== 3'(2'),5'-bisphosphate nucleotidase 1 (Bpnt1) in Mus musculus (entries 1 to 229 of 459) ==

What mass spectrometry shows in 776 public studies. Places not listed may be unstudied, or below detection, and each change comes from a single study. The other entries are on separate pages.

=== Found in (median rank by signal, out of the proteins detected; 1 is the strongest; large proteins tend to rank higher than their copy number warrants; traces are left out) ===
- jejunum  rank 200 of 4500 (4 studies, 180 to 650)
- gastric epithelial cells  rank 240 of 4400 (1 study)
- kidney  rank 300 of 4600 (29 studies, middle half 260 to 380)
- lens fiber cells  rank 210 of 2300 (1 study)
- cancer-associated fibroblasts  rank 340 of 5500 (1 study)
- nucleus pulposus  rank 320 of 4300 (1 study)
- pancreatic islets  rank 380 of 5500 (7 studies, 260 to 570)
- intestine  rank 450 of 6000 (4 studies, 140 to 900)
- pancreatic beta cells  rank 330 of 2700 (2 studies, 190 to 460)
- neural retina  rank 520 of 6200 (2 studies, 310 to 720)
- lens  rank 370 of 3100 (2 studies, 250 to 490)
- MIN6 cells  rank 550 of 5600 (2 studies, 500 to 600)
- visceral adipose tissue  rank 590 of 6300 (2 studies, 520 to 650)
- B16-F10 cells  rank 640 of 7400 (1 study)
- subcutaneous adipose tissue  rank 590 of 6200 (2 studies, 470 to 710)
- kidney tubules  rank 590 of 6100 (2 studies, 540 to 630)
- round spermatids  rank 590 of 6100 (2 studies, 520 to 660)
- kidney (Mus musculus with Mouse kidney parvovirus)  rank 350 of 2100 (1 study)
- submandibular gland  rank 490 of 3900 (1 study)
- stomach  rank 690 of 7700 (3 studies, 540 to 1400)
- pancreas  rank 670 of 7000 (3 studies, 650 to 760)
- distal colon  rank 630 of 6000 (1 study)
- mini-oocytes  rank 640 of 6000 (1 study)
- Pfa1 cells  rank 530 of 4100 (1 study)
- midbrain  rank 610 of 5100 (1 study)
- peripheral nerve  rank 460 of 2900 (1 study)
- corpus callosum  rank 620 of 5100 (2 studies, 460 to 780)
- proximal colon  rank 670 of 5900 (1 study)
- cortico-hippocampal neurons  rank 550 of 3800 (1 study)
- Paneth cells  rank 610 of 4600 (1 study)
- Paneth cells (Mus musculus with Salmonella enterica)  rank 620 of 4600 (1 study)
- adipose tissue  rank 740 of 6500 (1 study)
- MutuDC cells  rank 740 of 6400 (1 study)
- cecum  rank 600 of 4200 (1 study)
- small intestine  rank 730 of 6000 (2 studies, 550 to 920)
- ventral tegmental area  rank 550 of 3200 (1 study)
- forebrain  rank 670 of 4700 (2 studies, 590 to 750)
- sciatic nerve  rank 730 of 5500 (6 studies, 510 to 1300)
- B16 cells  rank 740 of 5600 (1 study)
- prostate  rank 560 of 3100 (2 studies, 460 to 660)
- glomerulus  rank 650 of 4200 (5 studies, 570 to 1200)
- spinal cord  rank 570 of 3300 (5 studies, 460 to 1000)
- sperm  rank 660 of 4200 (3 studies, 460 to 820)
- kidney cortex  rank 430 of 1700 (2 studies, 210 to 640)
- retina  rank 570 of 3100 (15 studies, middle half 430 to 670)
- cerebellum  rank 630 of 3500 (12 studies, middle half 570 to 740)
- intestinal organoids  rank 720 of 4600 (3 studies, 330 to 1000)
- epididymal white adipose tissue  rank 740 of 4800 (5 studies, 440 to 1400)
- IMG microglial cells  rank 940 of 7700 (2 studies, 650 to 1200)
- MH22a cells  rank 850 of 6300 (1 study)
- striatum  rank 740 of 4700 (11 studies, middle half 610 to 1100)
- large intestine  rank 920 of 7300 (1 study)
- colon  rank 630 of 3400 (11 studies, middle half 600 to 950)
- AML12 cells  rank 810 of 5600 (2 studies, 700 to 920)
- ileum  rank 660 of 3600 (2 studies, 570 to 750)
- cortical cultures  rank 710 of 4200 (1 study)
- CLU177 cells  rank 710 of 4100 (1 study)
- testis  rank 800 of 5200 (9 studies, middle half 690 to 1400)
- spinal cord neural stem cells  rank 820 of 5400 (1 study)
- iKras PDAC cells  rank 800 of 5100 (1 study)
- hippocampus  rank 720 of 4100 (47 studies, middle half 600 to 900)
- NCU10K cells  rank 690 of 3600 (1 study)
- colon absorptive progenitor cells  rank 470 of 1600 (1 study)
- colon epithelial cells  rank 800 of 4700 (5 studies, 520 to 1300)
- dorsal root ganglion  rank 1000 of 7900 (3 studies, 610 to 1200)
- thalamus  rank 840 of 5200 (2 studies, 560 to 1100)
- cortical cultures (Mus musculus with Human alphaherpesvirus 1)  rank 750 of 4100 (1 study)
- cerebral cortex  rank 790 of 4400 (16 studies, middle half 650 to 950)
- alveolar type 2 cells  rank 730 of 3700 (1 study)
- olfactory bulb  rank 860 of 5200 (2 studies, 720 to 1000)
- brain  rank 800 of 4400 (45 studies, middle half 660 to 1200)
- kidney glomerulus  rank 1100 of 8800 (1 study)
- liver  rank 810 of 4500 (95 studies, middle half 670 to 980)
- thoracic aorta  rank 1100 of 7900 (1 study)
- gonadal adipose tissue  rank 980 of 6400 (1 study)
- small intestine epithelium  rank 800 of 4200 (2 studies, 660 to 950)
- reprogrammed hepatocytes  rank 770 of 3800 (1 study)
- colon crypt stem cells  rank 500 of 1600 (1 study)
- colon enterocytes  rank 480 of 1500 (1 study)
- brown adipose tissue  rank 770 of 3800 (12 studies, middle half 620 to 880)
- liver sinusoidal endothelial cells  rank 1000 of 6500 (1 study)
- brain endothelial cells  rank 820 of 4300 (5 studies, 670 to 880)
- intestinal epithelial cells  rank 1100 of 7300 (1 study)
- pluripotent stem cells  rank 1100 of 7000 (1 study)
- sublingual gland  rank 790 of 3900 (1 study)
- colonic mucus  rank 500 of 1500 (1 study)
- frontal cortex  rank 830 of 4200 (3 studies, 620 to 980)
- hippocampal neurons  rank 1100 of 7300 (2 studies, 870 to 1300)
- Purkinje cells  rank 670 of 2600 (1 study)
- cortical thymic epithelial cells  rank 710 of 2900 (1 study)
- cortex  rank 760 of 3400 (4 studies, 250 to 1000)
- middle cerebral artery  rank 430 of 1100 (1 study)
- pancreatic cancer organoids  rank 950 of 5100 (1 study)
- rectus femoris muscle  rank 690 of 2700 (1 study)
- pancreatic cancer cells  rank 1100 of 7100 (1 study)
- caudate putamen  rank 510 of 1500 (1 study)
- colon (Mus musculus with Citrobacter rodentium)  rank 920 of 4700 (1 study)
- medial forebrain bundle  rank 520 of 1500 (1 study)
- LM3 cells  rank 1000 of 5800 (1 study)
- cone photoreceptors  rank 460 of 1100 (1 study)
- splenic red pulp macrophages  rank 1100 of 6400 (1 study)
- pericytes  rank 980 of 5000 (1 study)
- hepatoma cells  rank 1300 of 8600 (1 study)
- left atrium  rank 1000 of 5300 (2 studies, 970 to 1100)
- ventral mesencephalon  rank 540 of 1500 (1 study)
- hypothalamus  rank 880 of 3900 (9 studies, middle half 790 to 1200)
- Neuro-2a cells  rank 840 of 3500 (3 studies, 440 to 1200)
- immortalized macrophages  rank 840 of 3400 (2 studies, 480 to 1200)
- cultured microglia  rank 1200 of 7000 (1 study)
- right atrium  rank 1100 of 5500 (2 studies, 960 to 1200)
- glomeruli  rank 1400 of 9700 (1 study)
- BV-2 cells  rank 1100 of 6000 (5 studies, 510 to 1700)
- urine  rank 360 of 610 (3 studies, 330 to 390)
- Hepa 1-6 cells  rank 1200 of 6100 (2 studies, 940 to 1400)
- small cell lung cancer cells  rank 1100 of 5700 (1 study)
- subcutaneous white adipose tissue  rank 1200 of 6100 (3 studies, 940 to 1500)
- spinal cord stem cell cultures  rank 1100 of 4900 (1 study)
- dentate gyrus granule cell layer  rank 970 of 3700 (1 study)
- hepatocytes  rank 1200 of 5300 (4 studies, 660 to 1700)
- LLC cells  rank 1200 of 5500 (1 study)
- microglia  rank 1200 of 5600 (10 studies, middle half 890 to 1700)
- rod photoreceptors  rank 530 of 1100 (1 study)
- right ventricle  rank 1100 of 4900 (3 studies, 750 to 1200)
- motor cortex  rank 740 of 2100 (1 study)
- cardiomyocytes  rank 1000 of 3900 (2 studies, 980 to 1100)
- skin fibroblasts  rank 1200 of 5400 (1 study)
- lung tumor  rank 1200 of 5000 (2 studies, 550 to 1800)
- mIMCD-3 cells  rank 1200 of 5100 (2 studies)
- spermatocytes  rank 1400 of 7000 (1 study)
- N9 microglia  rank 1300 of 6300 (1 study)
- nucleus accumbens  rank 690 of 1700 (4 studies, 490 to 710)
- natural killer cells  rank 1200 of 4600 (1 study)
- lung  rank 1200 of 5400 (20 studies, middle half 1100 to 1600)
- germinal vesicle oocytes  rank 1000 of 3800 (2 studies, 1000 to 1100)
- gonadal white adipose tissue  rank 550 of 1000 (1 study)
- spleen T cells  rank 990 of 3300 (1 study)
- spermatogonia  rank 1300 of 5900 (2 studies, 1200 to 1400)
- granulosa cells  rank 980 of 3200 (1 study)
- intestinal crypts  rank 1100 of 4100 (1 study)
- brainstem  rank 1000 of 3300 (1 study)
- BMA3.1A7 cells  rank 1300 of 5500 (1 study)
- NSC-34 cells  rank 1400 of 6300 (1 study)
- muscle satellite cells  rank 910 of 2700 (1 study)
- oocytes  rank 930 of 2800 (6 studies, 370 to 1900)
- ovary  rank 1500 of 6900 (2 studies, 1300 to 1600)
- tenocytes  rank 1400 of 6200 (1 study)
- GT1-7 cells  rank 1100 of 3700 (1 study)
- left ventricle  rank 1200 of 4800 (5 studies, 710 to 1500)
- spinal cord macrophages  rank 1600 of 8400 (1 study)
- aorta  rank 1100 of 3600 (5 studies, 840 to 2300)
- dentate gyrus  rank 1100 of 3800 (2 studies, 610 to 1600)
- immortalized bone marrow-derived macrophages  rank 1200 of 4400 (5 studies, 890 to 1400)
- medial prefrontal cortex  rank 900 of 2400 (1 study)
- lung adenocarcinoma cells  rank 1400 of 5500 (1 study)
- primary neurons  rank 1800 of 9200 (1 study)
- paw skin  rank 1500 of 6900 (2 studies, 1400 to 1700)
- gastrocnemius muscle  rank 1000 of 3100 (6 studies, 660 to 1500)
- J774A.1 cells  rank 1400 of 5900 (1 study)
- hippocampal CA pyramidal cell layer  rank 1200 of 3800 (1 study)
- diaphragm  rank 1500 of 6100 (1 study)
- mammary tumor cells  rank 1000 of 2800 (2 studies, 930 to 1100)
- full-grown oocytes  rank 1100 of 3200 (2 studies, 910 to 1300)
- lung fibroblasts  rank 1600 of 7100 (1 study)
- primary hepatocytes  rank 1400 of 4900 (2 studies, 660 to 2000)
- embryonic stem cells  rank 1400 of 5000 (25 studies, middle half 1200 to 1900)
- calvarial osteoblasts  rank 1300 of 4800 (1 study)
- B cells  rank 1500 of 6000 (3 studies, 1100 to 2200)
- astrocytes  rank 1600 of 6800 (2 studies, 1200 to 2100)
- ileum (Mus musculus with Schistosoma mansoni)  rank 650 of 1100 (1 study)
- glomerular endothelial cells  rank 1300 of 4000 (1 study)
- cultured hippocampal neurons  rank 1300 of 4400 (1 study)
- lacrimal gland  rank 760 of 1500 (1 study)
- colon epithelium (Mus musculus with Citrobacter rodentium)  rank 1600 of 6300 (1 study)
- CGR8 cells  rank 1600 of 6000 (1 study)
- small mesenteric artery  rank 660 of 1100 (1 study)
- peritoneal mast cells  rank 1400 of 4700 (1 study)
- alveolar macrophages  rank 1300 of 4000 (1 study)
- prefrontal cortex  rank 1500 of 5600 (4 studies, 400 to 4200)
- forebrain excitatory neurons  rank 1400 of 4700 (1 study)
- oocytes and preimplantation embryos  rank 1000 of 2600 (1 study)
- thymus  rank 1800 of 7800 (3 studies, 1600 to 2500)
- spleen B cells  rank 1600 of 5900 (2 studies, 1200 to 2000)
- peritoneal macrophages  rank 1700 of 6800 (1 study)
- muscle-tendon junction  rank 1200 of 3400 (1 study)
- Y1 cells  rank 1200 of 3400 (1 study)
- head  rank 1600 of 5800 (1 study)
- T cells  rank 1700 of 6100 (3 studies, 1300 to 2700)
- skeletal muscle  rank 1300 of 3600 (13 studies, middle half 1100 to 1700)
- colon secretory progenitor cells  rank 720 of 1100 (1 study)
- heart left ventricle  rank 1300 of 3500 (4 studies, 740 to 2200)
- tendon  rank 1300 of 3600 (1 study)
- saliva  rank 1100 of 2700 (1 study)
- 4-cell embryo  rank 970 of 2000 (3 studies, 920 to 1900)
- hippocampal slice culture  rank 910 of 1800 (1 study)
- embryonic fibroblasts  rank 1600 of 5500 (23 studies, middle half 1300 to 1800)
- peritoneal exudate cells  rank 1500 of 4700 (1 study)
- MPC3 cells  rank 1100 of 2500 (1 study)
- RIL-175 cells  rank 960 of 1900 (1 study)
- naive CD8+ T cells  rank 1500 of 4700 (2 studies, 1500 to 1600)
- cortical astrocytes  rank 1800 of 6500 (1 study)
- reticulocytes  rank 1100 of 2500 (1 study)
- neural progenitor cells  rank 1500 of 4600 (2 studies, 970 to 2100)
- muscle stem cells  rank 1700 of 5900 (2 studies, 1600 to 1900)
- 2-cell embryo  rank 980 of 1800 (2 studies, 970 to 980)
- spleen  rank 2000 of 7800 (8 studies, middle half 1600 to 2300)
- E0771 cells  rank 1800 of 6000 (1 study)
- osteoclasts  rank 1300 of 3400 (1 study)
- posterior presomitic mesoderm  rank 2000 of 7400 (1 study)
- cochlea  rank 820 of 1300 (1 study)
- 8-cell embryo  rank 1400 of 3900 (2 studies, 860 to 2000)
- anterior presomitic mesoderm  rank 2000 of 7500 (1 study)
- fetal liver HSPCs  rank 1400 of 3800 (1 study)
- activated B cells  rank 2100 of 7800 (2 studies, 1900 to 2300)
- heart  rank 1500 of 3900 (29 studies, middle half 1100 to 1800)
- MEF cells  rank 1700 of 5100 (1 study)
- gastruloids  rank 1700 of 5000 (1 study)
- preosteoclasts  rank 1800 of 5600 (1 study)
- embryo  rank 1700 of 5400 (2 studies, 1100 to 2400)
- AML cells  rank 1800 of 5600 (1 study)
- 1-cell embryo  rank 1100 of 2000 (2 studies, 1000 to 1100)
- CD8+ T cells  rank 2000 of 6700 (11 studies, middle half 2000 to 2700)
- cerebrospinal fluid  rank 1100 of 2200 (3 studies, 1000 to 1300)
- bEnd.3 cells  rank 1800 of 5300 (2 studies, 1400 to 2100)
- podocytes  rank 1800 of 5500 (2 studies, 1300 to 2400)
- primary myoblasts  rank 1800 of 5000 (2 studies, 1200 to 2300)
- suprachiasmatic nucleus  rank 960 of 1500 (1 study)
- mesangial cells  rank 1500 of 3500 (1 study)
- muscle  rank 1500 of 3500 (1 study)
- soleus muscle  rank 1700 of 4800 (5 studies, 910 to 1900)